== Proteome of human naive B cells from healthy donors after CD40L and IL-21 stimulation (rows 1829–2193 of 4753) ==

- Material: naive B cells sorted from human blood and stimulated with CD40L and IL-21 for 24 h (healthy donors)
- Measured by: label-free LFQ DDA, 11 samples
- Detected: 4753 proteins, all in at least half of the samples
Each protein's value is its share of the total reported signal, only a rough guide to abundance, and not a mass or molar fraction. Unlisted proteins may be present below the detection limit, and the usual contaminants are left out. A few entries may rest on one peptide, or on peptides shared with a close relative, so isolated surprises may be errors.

Rank	Symbol	Abundance (ppm)
1829	MPI	48
1830	POR	48
1831	EDC4	48
1832	TTC1	48
1833	BAG6	48
1834	SAMD9	48
1835	CDKN2AIP	48
1836	IFI35	47
1837	TMA7	47
1838	HEATR1	47
1839	LUC7L3	47
1840	CDC73	47
1841	NDUFS6	47
1842	RRAGC/RRAGD	47
1843	KRR1	47
1844	SAFB2	47
1845	RRP9	47
1846	RRP1B	47
1847	AHCYL1/AHCYL2	47
1848	RSU1	47
1849	SORL1	47
1850	SAP18	47
1851	CUL2	47
1852	BTLA	46
1853	BID	46
1854	NOL6	46
1855	TRIM22	46
1856	FAM129C	46
1857	RNASEH2A	46
1858	GBAS	46
1859	TUBA1A	46
1860	WIBG	46
1861	NIF3L1	46
1862	FAM3C	46
1863	C17orf62	46
1864	SCAF11	46
1865	NBEA	46
1866	SDCBP	46
1867	CD72	46
1868	ODR4	46
1869	ATPIF1	45
1870	RDH11	45
1871	PRDX4	45
1872	PAPOLA	45
1873	C19orf43	45
1874	TIMM10	45
1875	RUNX3	45
1876	SCAF4	45
1877	CBR3	45
1878	IRF5	45
1879	TRIP10	45
1880	TSFM	45
1881	ITSN2	45
1882	DNAH5	45
1883	SMAP	45
1884	IWS1	45
1885	PITRM1	45
1886	GRSF1	45
1887	POLR2H	45
1888	WDR77	45
1889	GLG1	44
1890	CSTF2	44
1891	DNAJC13	44
1892	BYSL	44
1893	GALNT2	44
1894	XAB2	44
1895	RNMT	44
1896	SEC61B	44
1897	SCLY	44
1898	VBP1	44
1899	NDUFB4	44
1900	NDUFA6	44
1901	CSRP1	44
1902	PTER	44
1903	BLMH	44
1904	PSMD14	44
1905	RBM28	44
1906	KDM4B	44
1907	FGB	44
1908	WDR37	44
1909	COBLL1	44
1910	AP2M1	44
1911	MRPL1	44
1912	VPS11	44
1913	NEDD8/MDP1	43
1914	DPF2	43
1915	SH3GL1	43
1916	XPNPEP1	43
1917	LARP7	43
1918	4686	43
1919	DYNC1I2	43
1920	MAZ	43
1921	FIP1L1	43
1922	PARVB	43
1923	EED	43
1924	CSNK2A2	43
1925	TXNDC12	43
1926	DHRS7	43
1927	PDLIM2	43
1928	XRCC1	43
1929	NOMO1/NOMO3/NOMO2	43
1930	TRRAP	43
1931	FGA	43
1932	FRG1	43
1933	NDUFC2/KCTD14/NDUFC2-KCTD14	43
1934	PMM2	43
1935	NMI	43
1936	UIMC1	43
1937	VAMP2	42
1938	CAPN2	42
1939	APOM	42
1940	DUT	42
1941	PMPCA	42
1942	PSMB7	42
1943	HDDC3	42
1944	PWP1	42
1945	SBDS	42
1946	NCLN	42
1947	TIA1	42
1948	NUP35	42
1949	C14orf159	42
1950	PHPT1	42
1951	MRPS36	42
1952	OARD1	42
1953	ARHGAP30	41
1954	VAV2	41
1955	HMGN3	41
1956	MSH2	41
1957	MOB3A	41
1958	HIBADH	41
1959	PPIL1	41
1960	THOC3	41
1961	MFAP1	41
1962	CERS2	41
1963	FTSJ3	41
1964	CTSB	41
1965	STAP1	41
1966	COX17	41
1967	BZW2	41
1968	CD79B	41
1969	TSG101	41
1970	GRIPAP1	41
1971	CPSF3	40
1972	SAMSN1	40
1973	SEC11A	40
1974	C19orf53	40
1975	ATXN10	40
1976	DDX50	40
1977	ARFGAP3	40
1978	TFG	40
1979	CHMP1A	40
1980	NUBP1	40
1981	VAPB	40
1982	WDR74	40
1983	MPP6	40
1984	USP15	40
1985	TERF2	40
1986	NOSIP	39
1987	PNKP	39
1988	RAB5B	39
1989	UBE2K	39
1990	POLR1C	39
1991	GMPR2	39
1992	GNPDA2	39
1993	PPM1A	39
1994	COPS7B	39
1995	CD53	39
1996	RBM26	39
1997	CD55	39
1998	PUM1	39
1999	MEPCE	39
2000	CMTR1	39
2001	PDE12	39
2002	SCO1	39
2003	UTP18	39
2004	ABLIM1	39
2005	ZC3H18	39
2006	TIMM44	39
2007	BLM	39
2008	PRRC1	38
2009	PPT1	38
2010	ACAP2	38
2011	NFKBIE	38
2012	ANKFY1	38
2013	NELFA	38
2014	TSPO	38
2015	PPIF	38
2016	ARMT1	38
2017	SMS	38
2018	SEC23A	38
2019	LSM5	38
2020	GGA2	38
2021	PDP1	38
2022	RPL7L1	38
2023	TBK1	38
2024	NDUFS4	38
2025	IAH1	38
2026	OXA1L	38
2027	GYG1	37
2028	ISG15	37
2029	HAGH	37
2030	SNRPE	37
2031	MICAL3	37
2032	EBF1/EBF3	37
2033	NDUFV3	37
2034	ANKHD1	37
2035	MYO5A	37
2036	MCM6	37
2037	SSR1	37
2038	PFDN1	37
2039	ERO1L	37
2040	ECI2	37
2041	APOBEC3F	37
2042	SMNDC1	37
2043	UNC45A	37
2044	ISOC2	37
2045	DENND4A	37
2046	GPSM3	37
2047	PPP5C	37
2048	TM9SF2	37
2049	RBM4	37
2050	ZMPSTE24	37
2051	PCYT1A	36
2052	CELF1	36
2053	PAF1	36
2054	ARL1	36
2055	C17orf59	36
2056	UTP15	36
2057	CD82	36
2058	NOC3L	36
2059	NELFB	36
2060	RRS1	36
2061	CTSZ	36
2062	NDUFV2	36
2063	CTSH	36
2064	ADA	36
2065	ECE1	36
2066	RALGPS2	36
2067	FASTKD2	36
2068	YKT6	36
2069	NDUFS5	36
2070	PRPF38B	36
2071	NDUFB11	36
2072	NIT1	36
2073	PLEKHO2	36
2074	GTF2F2	36
2075	PPAT	36
2076	FAM21A	36
2077	ARHGEF6	35
2078	PDPR	35
2079	ACO1	35
2080	THOC1	35
2081	TIMM50	35
2082	BSG	35
2083	SNX12	35
2084	RRBP1	35
2085	KIAA0196	35
2086	BRE	35
2087	SUMO3	35
2088	PYCR2	35
2089	CALU	35
2090	SRP54	35
2091	TXNRD2	35
2092	DIMT1	35
2093	UTP6	35
2094	SNAPIN	35
2095	MZB1	35
2096	SGTA	35
2097	YTHDC1	35
2098	BCKDHA	35
2099	ARAP1	35
2100	FNTA	35
2101	MX1	35
2102	FSCN1	35
2103	ENOPH1	35
2104	PIN4	35
2105	RAB29	34
2106	MAPK13	34
2107	MTX1	34
2108	CRNKL1	34
2109	ARFGEF1	34
2110	KDM6B	34
2111	MRPL15	34
2112	NCBP2	34
2113	UBXN7	34
2114	PPP4R2	34
2115	CPT2	34
2116	FKBP5	34
2117	CLPP	34
2118	LRCH3	34
2119	NFATC2	34
2120	NOP16	34
2121	SMC5	34
2122	PRKRA	34
2123	STX5	34
2124	WDR70	34
2125	THBS4	34
2126	CLPB	34
2127	RIN3	34
2128	ADRM1	34
2129	EIF2AK2	34
2130	LACTB2	34
2131	UPF2	34
2132	SLAMF1	33
2133	RBMXL1	33
2134	MT-ATP6	33
2135	MBD2	33
2136	GPD2	33
2137	BLNK	33
2138	CDK6	33
2139	NT5DC1	33
2140	GGCT	33
2141	DPM1	33
2142	NDRG1	33
2143	GALK1	33
2144	NOP14	33
2145	CEBPZ	33
2146	SURF4	33
2147	VPS33A	33
2148	KIAA0020	33
2149	FYTTD1	33
2150	KDM2A	33
2151	METTL3	33
2152	VPS4A	33
2153	PRKAA1	33
2154	TMEM33	33
2155	MAVS	33
2156	TCF12	33
2157	SUPV3L1	33
2158	CYP51A1	33
2159	NTPCR	33
2160	UTP20	33
2161	NBAS	33
2162	FCGR2B	32
2163	ILVBL	32
2164	ROCK2	32
2165	POGZ	32
2166	GRN	32
2167	POLR2I	32
2168	RNASEH2B	32
2169	RTF1	32
2170	SERPINB2/SERPINB10	32
2171	CDC40	32
2172	ISY1	32
2173	NUDCD1	32
2174	CR1	32
2175	NIPSNAP3A	32
2176	IQGAP2	32
2177	CUL4A	32
2178	SP140	32
2179	PI4K2A	32
2180	RBBP9	32
2181	AKAP8	32
2182	MYO9B	32
2183	LRRC40	32
2184	FKBP15	32
2185	DBR1	32
2186	RTCA	32
2187	PICALM	32
2188	CIAO1	32
2189	CEP170	32
2190	PRKCE	32
2191	FTL	32
2192	RNF20	32
2193	CWC15	32